# Laminar versus oscillatory shear stress in human umbilical vein endothelial cells

Human umbilical vein endothelial cells were exposed either to steady laminar shear stress, which protects the vessel wall, or to oscillatory shear stress, which promotes endothelial dysfunction. Proteins were measured in whole-cell lysates by label-free data-independent mass spectrometry. The transcription factor KLF4 is induced by steady flow and regulates many endothelial surface proteins.

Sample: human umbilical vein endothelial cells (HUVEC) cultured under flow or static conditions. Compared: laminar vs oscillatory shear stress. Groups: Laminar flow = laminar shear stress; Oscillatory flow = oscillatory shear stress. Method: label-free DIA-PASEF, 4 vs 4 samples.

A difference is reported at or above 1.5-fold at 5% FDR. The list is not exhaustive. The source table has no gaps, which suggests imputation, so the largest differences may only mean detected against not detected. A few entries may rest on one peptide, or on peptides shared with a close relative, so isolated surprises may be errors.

Of 5874 proteins tested, 101 were higher and 66 lower in “Laminar flow” than in “Oscillatory flow”.

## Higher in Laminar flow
symbol	protein_id	description	fold	replicates_agreeing	q
PI16	Q6UXB8	Peptidase inhibitor 16	11-fold	4/4	0.0002
AQP1	P29972	Aquaporin-1	11-fold	4/4	0.009
SLCO2A1	Q92959	Solute carrier organic anion transporter family member 2A1	7.9-fold	4/4	0.006
KLF4	O43474	Krueppel-like factor 4	7.8-fold	4/4	0.0004
ADAMTS4	O75173	A disintegrin and metalloproteinase with thrombospondin motifs 4	5.4-fold	4/4	0.0004
CYP1B1	Q16678	Cytochrome P450 1B1	4.7-fold	4/4	0.04
CMKLR1	Q99788	Chemerin-like receptor 1	4.7-fold	4/4	0.002
EFNB1	P98172	Ephrin-B1	4.5-fold	4/4	0.0004
LGALS9	O00182	Galectin-9	4-fold	4/4	0.0004
HEG1	Q9ULI3	Protein HEG homolog 1	3.9-fold	4/4	0.001
ITGB4	P16144	Integrin beta-4	3.9-fold	4/4	0.001
CD34	P28906	Hematopoietic progenitor cell antigen CD34	3.8-fold	4/4	0.02
ADAM19	Q9H013	Disintegrin and metalloproteinase domain-containing protein 19	3.7-fold	4/4	0.03
PALM	O75781	Paralemmin-1	3.7-fold	4/4	0.008
ADAMTS1	Q9UHI8	A disintegrin and metalloproteinase with thrombospondin motifs 1	3.7-fold	4/4	0.002
ADAM15	Q13444	Disintegrin and metalloproteinase domain-containing protein 15	3.5-fold	4/4	0.0002
ASS1	P00966	Argininosuccinate synthase	3.5-fold	4/4	0.003
PLPP3	O14495	Phospholipid phosphatase 3	3.4-fold	4/4	0.009
PLVAP	Q9BX97	Plasmalemma vesicle-associated protein	3.4-fold	4/4	4e-05
PCDH12	Q9NPG4	Protocadherin-12	3.4-fold	4/4	0.05
GJA5	P36382	Gap junction alpha-5 protein	3.1-fold	4/4	0.04
HSPA12B	Q96MM6	Heat shock 70 kDa protein 12B	3.1-fold	4/4	4e-05
SYNC	Q9H7C4	Syncoilin	3-fold	4/4	0.003
NHERF2	Q15599	Na(+)/H(+) exchange regulatory cofactor NHE-RF2	3-fold	4/4	3e-05
CASKIN2	Q8WXE0	Caskin-2	2.9-fold	4/4	0.0004
C1QTNF6	Q9BXI9	Complement C1q tumor necrosis factor-related protein 6	2.9-fold	4/4	0.004
NPR1	P16066	Atrial natriuretic peptide receptor 1	2.9-fold	4/4	0.002
NHSL3	Q9P206	NHS-like protein 3	2.7-fold	4/4	0.006
COL13A1	Q5TAT6	Collagen alpha-1(XIII) chain	2.7-fold	4/4	0.001
TINAGL1	Q9GZM7	Tubulointerstitial nephritis antigen-like	2.6-fold	4/4	0.003
SIGIRR	Q6IA17	Single Ig IL-1-related receptor	2.6-fold	4/4	0.006
NDRG1	Q92597	Protein NDRG1	2.6-fold	4/4	0.003
APOL3	O95236	Apolipoprotein L3	2.6-fold	4/4	0.01
SLC2A3	P11169	Solute carrier family 2, facilitated glucose transporter member 3	2.6-fold	4/4	0.04
VGLL4	Q14135	Transcription cofactor vestigial-like protein 4	2.5-fold	4/4	0.01
HYAL2	Q12891	Hyaluronidase-2	2.5-fold	4/4	0.001
TNS1	Q9HBL0	Tensin-1	2.5-fold	4/4	0.001
EHBP1L1	Q8N3D4	EH domain-binding protein 1-like protein 1	2.5-fold	4/4	0.03
GPAT3	Q53EU6	Glycerol-3-phosphate acyltransferase 3	2.5-fold	4/4	0.01
PTPRG	P23470	Receptor-type tyrosine-protein phosphatase gamma	2.5-fold	4/4	0.003
NOS3	P29474	Nitric oxide synthase 3	2.4-fold	4/4	0.02
BCAM	P50895	Basal cell adhesion molecule	2.4-fold	4/4	0.0004
LMO7	Q8WWI1	LIM domain only protein 7	2.4-fold	4/4	0.0004
PLEKHG5	O94827	Pleckstrin homology domain-containing family G member 5	2.3-fold	4/4	0.006
CALCRL	Q16602	Calcitonin gene-related peptide type 1 receptor	2.3-fold	4/4	0.0004
TIMM10B	Q9Y5J6	Mitochondrial import inner membrane translocase subunit Tim10 B	2.3-fold	4/4	0.02
PODXL	O00592	Podocalyxin	2.3-fold	4/4	0.0004
ABLIM3	O94929	Actin-binding LIM protein 3	2.3-fold	4/4	0.02
TIMP1	P01033	Metalloproteinase inhibitor 1	2.2-fold	4/4	0.02
AFAP1L1	Q8TED9	Actin filament-associated protein 1-like 1	2.2-fold	4/4	0.05
EED	O75530	Polycomb protein EED	2.2-fold	4/4	0.05
ADGRG1	Q9Y653	Adhesion G-protein coupled receptor G1	2.2-fold	4/4	0.001
TSC22D1	Q15714	TSC22 domain family protein 1	2.1-fold	4/4	0.008
LRRC32	Q14392	Transforming growth factor beta activator LRRC32	2.1-fold	4/4	0.006
ITGA10	O75578	Integrin alpha-10	2.1-fold	4/4	0.003
APOL2	Q9BQE5	Apolipoprotein L2	2.1-fold	4/4	0.0001
LAMB3	Q13751	Laminin subunit beta-3	2-fold	4/4	0.01
LAMA5	O15230	Laminin subunit alpha-5	2-fold	4/4	0.002
DTX3L	Q8TDB6	E3 ubiquitin-protein ligase DTX3L	2-fold	4/4	0.006
TNFAIP2	Q03169	Tumor necrosis factor alpha-induced protein 2	2-fold	4/4	0.02
TEK	Q02763	Angiopoietin-1 receptor	2-fold	4/4	0.0004
SYNE3	Q6ZMZ3	Nesprin-3	2-fold	4/4	0.03
SULF1	Q8IWU6	Extracellular sulfatase Sulf-1	2-fold	4/4	0.004
KIAA1671	Q9BY89	Uncharacterized protein KIAA1671	2-fold	4/4	0.02
CD276	Q5ZPR3	CD276 antigen	2-fold	4/4	0.05
C5orf24	Q7Z6I8	UPF0461 protein C5orf24	2-fold	4/4	0.02
ALDH1A2	O94788	Retinal dehydrogenase 2	2-fold	4/4	0.003
DNASE1L1	P49184	Deoxyribonuclease-1-like 1	2-fold	4/4	0.01
ENDOD1	O94919	Endonuclease domain-containing 1 protein	1.9-fold	4/4	0.04
BCAR3	O75815	Breast cancer anti-estrogen resistance protein 3	1.9-fold	4/4	0.01
PROCR	Q9UNN8	Endothelial protein C receptor	1.9-fold	4/4	0.001
ST6GALNAC3	Q8NDV1	Alpha-N-acetylgalactosaminide alpha-2,6-sialyltransferase 3	1.8-fold	4/4	0.002
KANK3	Q6NY19	KN motif and ankyrin repeat domain-containing protein 3	1.8-fold	4/4	0.02
CAVIN3	Q969G5	Caveolae-associated protein 3	1.8-fold	4/4	0.006
TACC2	O95359	Transforming acidic coiled-coil-containing protein 2	1.7-fold	4/4	0.008
LMNA	P02545	Prelamin-A/C	1.7-fold	4/4	0.02
SUN1	O94901	SUN domain-containing protein 1	1.7-fold	4/4	0.02
SHANK3	Q9BYB0	SH3 and multiple ankyrin repeat domains protein 3	1.7-fold	4/4	0.03
RAB6B	Q9NRW1	Ras-related protein Rab-6B	1.7-fold	4/4	0.008
ITGA6	P23229	Integrin alpha-6	1.7-fold	4/4	0.007
IRF2BPL	Q9H1B7	Probable E3 ubiquitin-protein ligase IRF2BPL	1.7-fold	4/4	0.03
TCN2	P20062	Transcobalamin-2	1.7-fold	4/4	0.04
SULT1A3/SULT1A4	P0DMM9	Sulfotransferase 1A3	1.7-fold	4/4	0.03
CD58	P19256	Lymphocyte function-associated antigen 3	1.7-fold	4/4	0.03
CPNE8	Q86YQ8	Copine-8	1.6-fold	4/4	0.01
ABI3	Q9P2A4	ABI gene family member 3	1.6-fold	4/4	0.0005
DAB2IP	Q5VWQ8	Disabled homolog 2-interacting protein	1.6-fold	4/4	0.02
MAP3K11	Q16584	Mitogen-activated protein kinase kinase kinase 11	1.6-fold	4/4	0.03
TNS2	Q63HR2	Tensin-2	1.6-fold	4/4	0.004
SMAGP	Q0VAQ4	Small cell adhesion glycoprotein	1.6-fold	4/4	0.001
GYG1	P46976	Glycogenin-1	1.6-fold	4/4	0.006
SLC27A3	Q5K4L6	Long-chain fatty acid transport protein 3	1.6-fold	4/4	0.006
CD109	Q6YHK3	CD109 antigen	1.6-fold	4/4	0.02
ESAM	Q96AP7	Endothelial cell-selective adhesion molecule	1.6-fold	4/4	0.01
SPTBN1	Q01082	Spectrin beta chain, non-erythrocytic 1	1.6-fold	4/4	0.004
SYNPO	Q8N3V7	Synaptopodin	1.5-fold	4/4	0.001
ESYT2	A0FGR8	Extended synaptotagmin-2	1.5-fold	4/4	0.001
SPTAN1	Q13813	Spectrin alpha chain, non-erythrocytic 1	1.5-fold	4/4	0.004
ITPR3	Q14573	Inositol 1,4,5-trisphosphate-gated calcium channel ITPR3	1.5-fold	4/4	0.004
LYN	P07948	Tyrosine-protein kinase Lyn	1.5-fold	4/4	0.03
PTPN14	Q15678	Tyrosine-protein phosphatase non-receptor type 14	1.5-fold	4/4	0.01

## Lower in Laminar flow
gene	protein_id	protein	fold	replicates_agreeing	q
THBS1	P07996	Thrombospondin-1	12-fold	4/4	0.0004
CCN1	O00622	CCN family member 1	4.9-fold	4/4	0.05
ID3	Q02535	DNA-binding protein inhibitor ID-3	4.1-fold	4/4	0.003
COL12A1	Q99715	Collagen alpha-1(XII) chain	3.8-fold	4/4	0.04
P4HA3	Q7Z4N8	Prolyl 4-hydroxylase subunit alpha-3	3.4-fold	4/4	0.008
RGCC	Q9H4X1	Regulator of cell cycle RGCC	3.3-fold	4/4	0.02
RPLP1	P05386	Large ribosomal subunit protein P1	3.2-fold	4/4	0.05
TNFRSF10C	O14798	Tumor necrosis factor receptor superfamily member 10C	3.2-fold	4/4	0.05
SEMA6B	Q9H3T3	Semaphorin-6B	3.1-fold	4/4	0.01
KRTCAP2	Q8N6L1	Dolichyl-diphosphooligosaccharide--protein glycosyltransferase subunit KCP2	3-fold	4/4	0.01
LRIG1	Q96JA1	Leucine-rich repeats and immunoglobulin-like domains protein 1	2.9-fold	4/4	0.01
HHIP	Q96QV1	Hedgehog-interacting protein	2.8-fold	4/4	0.05
CTHRC1	Q96CG8	Collagen triple helix repeat-containing protein 1	2.8-fold	4/4	0.0005
MGP	P08493	Matrix Gla protein	2.6-fold	4/4	0.02
MPV17	P39210	Mitochondrial inner membrane protein Mpv17	2.5-fold	4/4	0.04
LTBP1	Q14766	Latent-transforming growth factor beta-binding protein 1	2.4-fold	4/4	0.006
CCM2	Q9BSQ5	Cerebral cavernous malformations 2 protein	2.4-fold	4/4	0.03
NTN4	Q9HB63	Netrin-4	2.3-fold	4/4	0.0005
SOX18	P35713	Transcription factor SOX-18	2.2-fold	4/4	0.01
COL18A1	P39060	Collagen alpha-1(XVIII) chain	2.1-fold	4/4	0.02
TRMT5	Q32P41	tRNA (guanine(37)-N(1))-methyltransferase	2.1-fold	4/4	0.03
PCDH10	Q9P2E7	Protocadherin-10	2.1-fold	4/4	0.004
LRATD2	Q96KN1	Protein LRATD2	2.1-fold	4/4	0.004
RASSF2	P50749	Ras association domain-containing protein 2	2-fold	4/4	0.02
FBLN1	P23142	Fibulin-1	2-fold	4/4	0.05
PTPRF	P10586	Receptor-type tyrosine-protein phosphatase F	2-fold	4/4	0.005
CLU	P10909	Clusterin	2-fold	4/4	0.007
GJA1	P17302	Gap junction alpha-1 protein	2-fold	4/4	0.003
CUL7	Q14999	Cullin-7	1.9-fold	4/4	0.03
GIMAP8	Q8ND71	GTPase IMAP family member 8	1.9-fold	4/4	0.0007
FAM43A	Q8N2R8	Protein FAM43A	1.9-fold	4/4	0.03
DCBLD1	Q8N8Z6	Discoidin, CUB and LCCL domain-containing protein 1	1.9-fold	4/4	0.03
GIMAP7	Q8NHV1	GTPase IMAP family member 7	1.9-fold	4/4	0.003
ANGPT2	O15123	Angiopoietin-2	1.8-fold	4/4	0.04
LIMD2	Q9BT23	LIM domain-containing protein 2	1.8-fold	4/4	0.02
ROBO4	Q8WZ75	Roundabout homolog 4	1.8-fold	4/4	0.002
ARHGAP29	Q52LW3	Rho GTPase-activating protein 29	1.8-fold	4/4	0.04
GRAP	Q13588	GRB2-related adapter protein	1.7-fold	4/4	0.02
MMRN1	Q13201	Multimerin-1	1.7-fold	4/4	0.01
CLDN11	O75508	Claudin-11	1.7-fold	4/4	0.05
TGFB1I1	O43294	Transforming growth factor beta-1-induced transcript 1 protein	1.7-fold	4/4	0.04
BPGM	P07738	Bisphosphoglycerate mutase	1.7-fold	4/4	0.005
PPP3R1	P63098	Calcineurin subunit B type 1	1.7-fold	4/4	0.04
TFPI	P10646	Tissue factor pathway inhibitor	1.7-fold	4/4	0.008
CTNNBIP1	Q9NSA3	Beta-catenin-interacting protein 1	1.7-fold	4/4	0.03
ALDH1A1	P00352	Aldehyde dehydrogenase 1A1	1.7-fold	4/4	0.002
MAGED2	Q9UNF1	Melanoma-associated antigen D2	1.7-fold	4/4	0.001
GET1	O00258	Guided entry of tail-anchored proteins factor 1	1.7-fold	4/4	0.03
DPYSL4	O14531	Dihydropyrimidinase-related protein 4	1.7-fold	4/4	0.05
CNTNAP3	Q9BZ76	Contactin-associated protein-like 3	1.7-fold	4/4	0.04
WWTR1	Q9GZV5	WW domain-containing transcription regulator protein 1	1.7-fold	4/4	0.005
STAB1	Q9NY15	Stabilin-1	1.7-fold	4/4	0.01
KLHL9/KLHL13	Q9P2J3	Kelch-like protein 9	1.7-fold	4/4	0.05
CDC42EP1	Q00587	Cdc42 effector protein 1	1.6-fold	4/4	0.03
EPS8	Q12929	Epidermal growth factor receptor kinase substrate 8	1.6-fold	4/4	0.02
LOXL2	Q9Y4K0	Lysyl oxidase homolog 2	1.6-fold	4/4	0.03
MAGI1	Q96QZ7	Membrane-associated guanylate kinase, WW and PDZ domain-containing protein 1	1.6-fold	4/4	0.02
FOXO1	Q12778	Forkhead box protein O1	1.6-fold	4/4	0.008
TMEM30A	Q9NV96	Cell cycle control protein 50A	1.6-fold	4/4	0.003
TSPAN15	O95858	Tetraspanin-15	1.6-fold	4/4	0.01
EPB41	P11171	Protein 4.1	1.6-fold	4/4	0.04
RFTN1	Q14699	Raftlin	1.6-fold	4/4	0.01
HIP1R	O75146	Huntingtin-interacting protein 1-related protein	1.6-fold	4/4	0.003
CHST14	Q8NCH0	Carbohydrate sulfotransferase 14	1.5-fold	4/4	0.03
LAMA4	Q16363	Laminin subunit alpha-4	1.5-fold	4/4	0.006
TCAF1	Q9Y4C2	TRPM8 channel-associated factor 1	1.5-fold	4/4	0.006

Under laminar flow KLF4 is higher, together with membrane proteins including PI16, aquaporin-1, SLCO2A1, HEG1, CD34 and integrin beta-4. Thrombospondin-1 shows the largest drop, followed by CCN1 and ID3. Several extracellular-matrix proteins (COL12A1, CTHRC1, matrix Gla protein, fibulin-1) are also lower.